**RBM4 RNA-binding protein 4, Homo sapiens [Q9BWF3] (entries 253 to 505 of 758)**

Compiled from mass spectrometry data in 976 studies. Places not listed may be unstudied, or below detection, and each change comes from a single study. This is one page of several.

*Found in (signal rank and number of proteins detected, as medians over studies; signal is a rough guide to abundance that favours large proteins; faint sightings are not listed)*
- ovarian carcinoma — rank 1100 of 4400 (1 study)
- PNT1A cells — rank 1200 of 5300 (1 study)
- T24 cells — rank 940 of 3000 (3 studies, 850 to 950)
- differentiated SH-SY5Y cells — rank 630 of 1300 (1 study)
- KARPAS-45 cells — rank 1000 of 3400 (1 study)
- luminal progenitor cells — rank 1300 of 5800 (1 study)
- U-87 MG cells — rank 1500 of 7400 (3 studies, 1100 to 5100)
- naive T cells — rank 1300 of 5400 (1 study)
- HEK293 Flp-In cells — rank 1600 of 8400 (1 study)
- OCI-AML2 cells — rank 1300 of 6100 (1 study)
- ARPE-19 cells — rank 1400 of 6600 (2 studies, 1300 to 1500)
- PEER cells — rank 1000 of 3400 (1 study)
- cortical plate — rank 890 of 2600 (1 study)
- VM-Cub-1 cells — rank 860 of 2400 (1 study)
- esophagus — rank 1300 of 5800 (3 studies, 1100 to 1600)
- Patu-T cells — rank 920 of 2800 (1 study)
- B cells — rank 1200 of 4400 (2 studies, 780 to 1500)
- LM3 cells — rank 1300 of 5300 (1 study)
- SK-BR-3 cells — rank 1300 of 5700 (2 studies, 480 to 2200)
- Caki-1 cells — rank 1000 of 3400 (1 study)
- MFM223 and MDA-MB-231 cells — rank 1500 of 6900 (1 study)
- MCF7-TR cells — rank 640 of 1300 (1 study)
- cortical organoids — rank 1200 of 4700 (2 studies, 880 to 1600)
- kidney endothelial cells — rank 1600 of 8500 (1 study)
- MDA-MB-231 cells — rank 1300 of 4900 (24 studies, middle half 1000 to 1700)
- THP-1 macrophages — rank 1300 of 5200 (6 studies, 750 to 1700)
- urothelial tumor cells — rank 1100 of 3700 (1 study)
- A375 cells — rank 1400 of 6100 (11 studies, middle half 1100 to 2100)
- A431 cells — rank 1600 of 8000 (2 studies, 900 to 2300)
- P12-ICHIKAWA cells — rank 1000 of 3300 (1 study)
- MV4-11 cells — rank 1500 of 6700 (5 studies, 860 to 2800)
- UM-UC-3 cells — rank 1200 of 4100 (2 studies, 840 to 1500)
- peripheral blood leukemia cells — rank 1400 of 5600 (3 studies, 1200 to 1400)
- breast — rank 1400 of 5900 (1 study)
- LS174T cells — rank 1300 of 4700 (2 studies, 890 to 1600)
- HUVEC-CS cells — rank 1400 of 5900 (1 study)
- HPAF-II cells — rank 1100 of 3800 (2 studies, 1100 to 1200)
- aortic smooth muscle cells — rank 1300 of 5300 (1 study)
- induced hepatocytes — rank 1400 of 5900 (1 study)
- HLE-B3 cells — rank 1300 of 4600 (1 study)
- Huh7 xenograft tumor (Homo sapiens with Mus musculus) — rank 1200 of 4400 (1 study)
- K562 cells — rank 1400 of 6000 (20 studies, middle half 1100 to 2200)
- MDA-MB-468 cells — rank 1400 of 5600 (5 studies, 740 to 1800)
- BT12 cells — rank 900 of 2400 (1 study)
- RERF-LC-KJ cells — rank 1100 of 3300 (1 study)
- RPMI-8226 cells — rank 1500 of 6200 (2 studies, 1100 to 1800)
- MOLM-13 cells — rank 1400 of 5800 (3 studies, 870 to 2700)
- astrocytes — rank 1200 of 4000 (3 studies, 990 to 1500)
- THP-1 cells — rank 1400 of 5900 (13 studies, middle half 1200 to 1500)
- induced regulatory T cells — rank 1100 of 3500 (1 study)
- MCF10A cells — rank 1400 of 5600 (9 studies, middle half 1200 to 1700)
- internal thoracic artery endothelial cells — rank 1000 of 3000 (1 study)
- A-498 cells — rank 1400 of 5300 (2 studies, 1300 to 1500)
- blastocyst — rank 1400 of 5800 (1 study)
- renal proximal tubular epithelial cells — rank 1700 of 7500 (1 study)
- testis — rank 860 of 2000 (1 study)
- PL45 cells — rank 950 of 2500 (1 study)
- NB4 cells — rank 1300 of 4900 (2 studies, 920 to 1800)
- WM-266-4 cells — rank 960 of 2500 (1 study)
- exocrine pancreas parenchyma — rank 960 of 2500 (1 study)
- dermal lymphatic endothelial cells — rank 1300 of 4600 (1 study)
- ECRF24 cells — rank 1100 of 3300 (1 study)
- endothelial cells — rank 1000 of 2700 (2 studies, 660 to 1300)
- GP2d cells — rank 1500 of 6200 (1 study)
- EA.hy926 cells — rank 1700 of 7900 (2 studies, 970 to 2500)
- RC-K8 cells — rank 1700 of 7800 (1 study)
- HUVEC — rank 1800 of 8500 (3 studies, 1700 to 2000)
- HT-29 cells — rank 1700 of 7100 (6 studies, 820 to 3100)
- LN-18 cells — rank 930 of 2300 (1 study)
- peripheral blood mononuclear cells — rank 1500 of 5500 (4 studies, 1200 to 2800)
- naive pluripotent stem cells — rank 1300 of 4300 (1 study)
- MO3.13 cells — rank 810 of 1700 (3 studies, 510 to 920)
- imBMEP-A cells — rank 1200 of 3500 (1 study)
- activated CD4+ T cells — rank 1200 of 3400 (1 study)
- lung endothelial cells — rank 1800 of 8500 (1 study)
- ACHN cells — rank 1100 of 3400 (1 study)
- brain endothelial cells — rank 1800 of 8500 (1 study)
- DLD-1 cells — rank 1200 of 3800 (9 studies, middle half 960 to 1500)
- tonsil — rank 1400 of 5000 (1 study)
- H1975 cells — rank 1100 of 3000 (1 study)
- HSMM-C3 cells — rank 1300 of 4100 (1 study)
- CD34+ bone marrow cells — rank 1300 of 4100 (1 study)
- OCI-AML3 cells — rank 1400 of 5100 (2 studies, 1200 to 1600)
- SCC-25 cells — rank 1100 of 3300 (1 study)
- keratinocytes — rank 1300 of 4000 (2 studies, 1200 to 1300)
- aortic endothelial cells — rank 1900 of 8600 (1 study)
- iPSC-derived neurons — rank 1600 of 6600 (5 studies, 650 to 1800)
- liver sinusoidal endothelial cells — rank 1700 of 6800 (1 study)
- endothelial colony forming cells — rank 1800 of 8300 (1 study)
- pancreas — rank 1600 of 6200 (3 studies, 1100 to 3200)
- granulosa cells — rank 1300 of 4200 (2 studies, 1000 to 1600)
- dermal fibroblasts — rank 1500 of 5700 (6 studies, 340 to 2700)
- ReN-derived astrocytes — rank 980 of 2300 (1 study)
- skin organoid epidermis — rank 1700 of 7100 (1 study)
- renal proximal tubular epithelial cells (Homo sapiens with BK polyomavirus) — rank 1800 of 7500 (1 study)
- HFF-1 cells — rank 1500 of 5400 (3 studies, 960 to 3600)
- regulatory T cells — rank 1100 of 3100 (1 study)
- skin fibroblasts — rank 1300 of 4300 (4 studies, 1300 to 2400)
- IGROV1 cells — rank 1500 of 5200 (1 study)
- T cells — rank 1300 of 3900 (6 studies, 800 to 2400)
- Caco-2 cells (Homo sapiens with Severe acute respiratory syndrome coronavirus 2) — rank 1500 of 5100 (4 studies, 650 to 3000)
- ventricular zone — rank 1100 of 2600 (1 study)
- HepG2 cells — rank 1600 of 6000 (20 studies, middle half 1100 to 2400)
- hCMEC/D3 cells — rank 1500 of 5500 (2 studies, 1300 to 1800)
- bladder cancer cell lines — rank 1400 of 4900 (1 study)
- retinal pigment epithelium — rank 1800 of 7100 (1 study)
- cardiac endothelial cells — rank 1900 of 8400 (1 study)
- cardiac organoids — rank 1500 of 5000 (2 studies, 1200 to 1700)
- coronary artery endothelial cells — rank 1400 of 4700 (3 studies, 770 to 2500)
- U2OS cells — rank 1400 of 4600 (14 studies, middle half 1100 to 2000)
- Ramos cells — rank 1600 of 5500 (4 studies, 1300 to 4300)
- melanoma tumor — rank 1100 of 2700 (1 study)
- prostate cancer organoids — rank 1800 of 7100 (1 study)
- AsPC-1 cells — rank 1300 of 4000 (3 studies, 1200 to 1800)
- glioblastoma primary cells — rank 1200 of 3200 (1 study)
- liver endothelial cells — rank 1900 of 8400 (1 study)
- HFF-1 cells (Homo sapiens with Human betaherpesvirus 5) — rank 1500 of 5100 (1 study)
- CD4+ CAR-T cells — rank 1500 of 5100 (1 study)
- N/TERT keratinocytes — rank 1500 of 4700 (1 study)
- peripheral blood AML blasts — rank 1600 of 5500 (1 study)
- intestine — rank 1100 of 2600 (1 study)
- differentiated neural progenitor cells — rank 1700 of 5900 (1 study)
- PSN1 cells — rank 2000 of 8900 (1 study)
- bronchial epithelial cells (Homo sapiens with Severe acute respiratory syndrome coronavirus 2) — rank 1600 of 5400 (1 study)
- HFF-1 cells (Homo sapiens with Monkeypox virus) — rank 1200 of 3000 (1 study)
- blood outgrowth endothelial cells — rank 2000 of 8300 (1 study)
- Kasumi-1 cells — rank 1600 of 5200 (2 studies, 850 to 2300)
- ABC-1 cells — rank 1200 of 3300 (1 study)
- skull bone marrow — rank 1400 of 4300 (1 study)
- conventional CD4+ T cells — rank 1200 of 3000 (1 study)
- A549 cells (Homo sapiens with Severe acute respiratory syndrome coronavirus 2) — rank 1300 of 3600 (3 studies, 1200 to 1600)
- jejunal enteroids — rank 1800 of 6700 (1 study)
- NCI-H1975 cells — rank 2000 of 7900 (1 study)
- cholangiocytes — rank 1900 of 7500 (1 study)
- H292 cells — rank 900 of 1700 (1 study)
- THP-1 macrophages (Homo sapiens with Vaccinia virus) — rank 1900 of 7200 (1 study)
- nasal epithelium ALI culture — rank 1400 of 4300 (1 study)
- monocytes — rank 1200 of 3000 (3 studies, 1000 to 1300)
- NCI-H292 cells — rank 1000 of 2000 (1 study)
- LX-2 cells — rank 1900 of 7300 (2 studies, 1600 to 2200)
- umbilical vein endothelial cells — rank 1700 of 5600 (4 studies, 1200 to 3000)
- cultured breast cell line — rank 1900 of 6900 (1 study)
- bronchial epithelial cells — rank 1700 of 5500 (1 study)
- Huh1 cells — rank 1700 of 5900 (2 studies, 1200 to 2200)
- Caki-2 cells — rank 1300 of 3300 (1 study)
- RT-112 cells — rank 1100 of 2600 (2 studies, 770 to 1500)
- SNU-387 cells — rank 1800 of 6300 (2 studies, 980 to 2600)
- HPDE cells — rank 1100 of 2500 (1 study)
- SK-MEL-2 cells — rank 1800 of 6600 (1 study)
- WPMY-1 cells — rank 1300 of 3100 (1 study)
- QBI-293 cells — rank 1900 of 7000 (1 study)
- THP-1 cells (Homo sapiens with Mycobacterium marinum) — rank 1300 of 3100 (1 study)
- SK-MEL-147 cells — rank 2000 of 8000 (1 study)
- nasal epithelium ALI culture (Homo sapiens with Severe acute respiratory syndrome coronavirus 2) — rank 1500 of 4300 (1 study)
- foreskin fibroblasts — rank 2000 of 7200 (1 study)
- urothelial cells — rank 2000 of 7500 (1 study)
- NCI-H2030 cells — rank 1700 of 5600 (2 studies, 1500 to 2000)
- iPSC-derived podocytes — rank 1400 of 3400 (1 study)
- bronchial epithelial cells (Homo sapiens with Severe acute respiratory syndrome-related coronavirus) — rank 1700 of 5400 (1 study)
- OKF6/TERT1 cells — rank 1500 of 4100 (1 study)
- dental pulp stem cells — rank 1500 of 4400 (1 study)
- AML blasts — rank 1800 of 5800 (2 studies, 1500 to 2000)
- Capan-2 cells — rank 1200 of 2400 (3 studies, 1100 to 1200)
- OMM2.3 cells — rank 1300 of 3300 (1 study)
- patient-derived glioblastoma cells — rank 1500 of 4100 (1 study)
- U937 cells — rank 1700 of 5400 (4 studies, 1000 to 3200)
- brain — rank 1800 of 5700 (2 studies, 1500 to 2100)
- SUIT-2 cells — rank 1100 of 2300 (2 studies, 1100 to 1200)
- HPAC cells — rank 1200 of 2400 (3 studies)
- adipose-derived stem cells — rank 1300 of 3100 (1 study)
- iPSC-derived midbrain dopaminergic neurons — rank 2000 of 6800 (2 studies, 1000 to 3000)
- synovial fibroblasts — rank 1900 of 6000 (1 study)
- A375R cells — rank 1800 of 5600 (1 study)
- glioblastoma stem cells — rank 1300 of 2900 (2 studies, 1200 to 1400)
- Huh-7 Lunet cells — rank 1300 of 2700 (1 study)
- pancreatic cancer cell lines — rank 1400 of 3500 (1 study)
- A1847 cells — rank 1600 of 4400 (1 study)
- OMM2.5 cells — rank 1400 of 3400 (1 study)
- HMy2.C1R cells — rank 2200 of 7700 (1 study)
- pancreatic neuroendocrine neoplasm — rank 2000 of 7000 (1 study)
- HFFF-TERT fibroblasts (Homo sapiens with Vaccinia virus) — rank 2000 of 6900 (2 studies, 2000 to 2100)
- JJN-3 cells — rank 2300 of 8400 (1 study)
- A673 cells — rank 1900 of 5900 (2 studies, 1600 to 2200)
- iPSC-derived endothelial cells — rank 2000 of 6700 (1 study)
- induced neurons — rank 1900 of 5900 (5 studies, 13 to 2200)
- HBLAK cells — rank 1200 of 2400 (1 study)
- HFFF-TERT fibroblasts — rank 2100 of 6900 (2 studies, 2000 to 2200)
- cardiac microtissue — rank 1500 of 3300 (1 study)
- cerebellum — rank 1500 of 3600 (2 studies, 1400 to 1700)
- urothelial cells (Homo sapiens with BK polyomavirus) — rank 2200 of 7500 (1 study)
- hippocampal graft (Homo sapiens with Mus musculus) — rank 2200 of 7600 (1 study)
- endometrium — rank 1600 of 4000 (1 study)
- GAMG cells — rank 2200 of 7000 (2 studies, 990 to 3300)
- NIH:OVCAR-3 cells — rank 1800 of 4900 (1 study)
- kidney tubulointerstitium — rank 2100 of 6800 (1 study)
- colon — rank 1700 of 4400 (5 studies, 1100 to 2800)
- valve interstitial cells — rank 2300 of 7600 (1 study)
- bone marrow plasma cells — rank 1600 of 3900 (1 study)
- bone marrow mesenchymal stromal cells — rank 2000 of 5800 (1 study)
- colorectal adenoma — rank 1900 of 5200 (2 studies, 1600 to 2200)
- BLM cells — rank 2300 of 7700 (1 study)
- SUM159PT cells — rank 1900 of 5400 (4 studies, 700 to 2200)
- Hep3B2.1-7 cells — rank 2100 of 6600 (1 study)
- exocrine pancreas — rank 2000 of 5800 (2 studies, 1900 to 2100)
- naive B cells — rank 1500 of 3300 (2 studies, 980 to 2000)
- CFPAC-1 cells — rank 1200 of 2200 (2 studies, 1200 to 1300)
- meibomian gland carcinoma cells — rank 1600 of 3800 (1 study)
- MRC-5 cells — rank 2000 of 5900 (1 study)
- RPE-1 cells — rank 1500 of 3000 (3 studies, 890 to 1800)
- BxPC-3 cells — rank 1500 of 3400 (2 studies)
- MRC-5 cells (Homo sapiens with Simian adenovirus Y25 with Severe acute respiratory syndrome coronavirus 2) — rank 2100 of 5900 (1 study)
- colon mucosa — rank 1800 of 4600 (2 studies, 1800 to 1900)
- CD8+ CAR-T cells — rank 2100 of 6400 (1 study)
- spleen — rank 1500 of 3200 (1 study)
- LM2 cells — rank 2300 of 7400 (1 study)
- chronic lymphocytic leukemia cells — rank 1700 of 3800 (3 studies, 990 to 2500)
- gingival fibroblasts (Homo sapiens with Human alphaherpesvirus 1) — rank 1900 of 5200 (1 study)
- MelJuSo cells — rank 2200 of 6700 (1 study)
- MDA-MB-231-LM2 cells — rank 2000 of 5600 (1 study)
- NCI-H660 cells — rank 2600 of 9500 (1 study)
- skin — rank 1600 of 3400 (4 studies, 1100 to 1900)
- HCT-15 cells — rank 2100 of 5900 (2 studies, 910 to 3300)
- neutrophils — rank 1900 of 5000 (1 study)
- ES-2 cells — rank 1900 of 4800 (1 study)
- colorectal tumor — rank 2000 of 5100 (4 studies, 1300 to 2400)
- trophectoderm stem cells — rank 1500 of 3000 (1 study)
- pelvis — rank 2000 of 5400 (1 study)
- microglia — rank 2400 of 7200 (1 study)
- SUIT-2.028 cells — rank 1200 of 1700 (1 study)
- HK-2 cells — rank 1900 of 4600 (2 studies, 1400 to 2400)
- SK-HEP-1 cells — rank 1700 of 3600 (1 study)
- mobilized peripheral blood CD34+ cells — rank 2600 of 8300 (1 study)
- LS180 cells — rank 2900 of 11000 (1 study)
- myotubes — rank 1700 of 3500 (2 studies, 1300 to 2000)
- kidney — rank 2000 of 5200 (2 studies, 2000 to 2100)
- fibroblasts (Homo sapiens with Murine respirovirus) — rank 2400 of 7300 (1 study)
- vertebra — rank 2100 of 5700 (1 study)
- HepAD38 cells — rank 1900 of 4400 (1 study)
- jejunal mucosa — rank 2300 of 6400 (1 study)
- small airway — rank 1500 of 2600 (1 study)
- OVSAHO cells — rank 2000 of 5000 (1 study)
- craniopharyngioma — rank 1700 of 3600 (1 study)
- pancreatic tumor — rank 2500 of 7600 (3 studies, 1800 to 4700)
- placenta — rank 1500 of 2500 (1 study)
- AMO-1 cells — rank 1800 of 3900 (2 studies, 1300 to 2400)
- fibroblasts — rank 2400 of 6800 (5 studies, 1600 to 2500)
- honeycomb cyst airway — rank 1700 of 3500 (1 study)
- articular chondrocytes — rank 2500 of 7200 (1 study)
- thyroid gland — rank 1900 of 4100 (2 studies, 1700 to 2100)
- pleura — rank 2200 of 5500 (1 study)
- epithelium overlying fibroblastic foci — rank 1500 of 2500 (1 study)
- oral squamous cell carcinoma — rank 2000 of 4600 (1 study)
- high-grade glioma — rank 1700 of 3500 (2 studies, 1200 to 2300)